Sphinganine 1-phosphate

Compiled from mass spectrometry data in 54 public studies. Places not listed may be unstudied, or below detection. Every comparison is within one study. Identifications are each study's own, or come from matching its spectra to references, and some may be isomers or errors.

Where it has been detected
• blood plasma (Homo sapiens) | 20 studies
• blood serum (Homo sapiens) | 5 studies
• blood plasma (Mus musculus) | 5 studies
• blood serum (Mus musculus) | 5 studies
• red blood cells (Homo sapiens) | 2 studies
• blood (Homo sapiens) | 2 studies
• brain (Mus musculus) | 2 studies
• cultured cells (Trypanosoma brucei brucei) | 2 studies
• liver (Homo sapiens) | 1 study
• urine (Homo sapiens) | 1 study
• blood serum (Homo sapiens with Plasmodium falciparum) | 1 study
• platelets (Homo sapiens) | 1 study
• cerebrospinal fluid (Homo sapiens) | 1 study
• HEK293 cells (Homo sapiens) | 1 study
• MDS-L cells (Homo sapiens) | 1 study
• epididymal adipose tissue (Mus musculus) | 1 study
• cerebral cortex (Mus musculus) | 1 study
• blood plasma (Mus musculus with Plasmodium chabaudi) | 1 study
• peritoneal macrophages (Mus musculus) | 1 study
• peritoneal macrophages (Mus musculus with Homo sapiens) | 1 study
• heart (Mus musculus) | 1 study
• colon (Mus musculus) | 1 study
• lung (Mus musculus) | 1 study
• skeletal muscle (tibialis anterior) (Mus musculus) | 1 study
• skeletal muscle (upper arm) (Mus musculus) | 1 study
• peripheral blood mononuclear cells (Mus musculus) | 1 study
• spleen macrophages (Mus musculus) | 1 study
• CAR-T cells (Mus musculus) | 1 study
• bone marrow-derived macrophages (Mus musculus) | 1 study
• liver (Mus musculus) | 1 study
• spleen (Mus musculus) | 1 study
• cortex (Mus musculus) | 1 study
• right ventricle (Rattus norvegicus) | 1 study
• blood plasma (Rattus norvegicus) | 1 study
• feces (microbial community with Mus musculus) | 1 study

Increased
• db/db diabetic vs db/m control, both at daytime (ZT5) — EDTA blood plasma of 10-month-old male db/db mice vs EDTA blood plasma of 10-month-old male db/m mice — 4.8× (n=4)
• db/db diabetic vs db/m control, both at night (ZT17) — EDTA blood plasma of 10-month-old male db/db mice vs EDTA blood plasma of 10-month-old male db/m mice — 2.5× (n=3)
• immediately after race walking vs before exercise — serum of male student race walkers — 1.9× (n=19)
• 9 Gy irradiation vs not irradiated, both after saline infusion — stool of mice — 3.4× (n=4)
• 11 Gy irradiation vs not irradiated, both after saline infusion — stool of mice — 3.4× (n=4)
• 8 Gy irradiation vs not irradiated, both after iron dextran infusion — stool of mice — 3.2× (n=5)
• 11 Gy irradiation vs not irradiated, both after iron dextran infusion — stool of mice — 3.2× (n=5)

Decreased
• Plasmodium falciparum malaria vs before infection — serum of children — 1.6× (n=99)

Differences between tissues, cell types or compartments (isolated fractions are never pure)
• cerebellum vs cerebral cortex, both 16 weeks old — Mus musculus — 8.8× higher (n=16)